**G3NRQ2 Apolipoprotein A-Ib in Gasterosteus aculeatus**

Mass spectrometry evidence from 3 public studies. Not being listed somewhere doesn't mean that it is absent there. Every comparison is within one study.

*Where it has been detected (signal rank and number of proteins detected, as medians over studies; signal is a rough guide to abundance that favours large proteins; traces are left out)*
- body cavity fluid (Gasterosteus aculeatus with Schistocephalus solidus)	rank 1 of 180 (1 study)
- body cavity fluid	rank 1 of 150 (1 study)
- gill	rank 6 of 1200 (1 study)
- liver	rank 14 of 710 (1 study)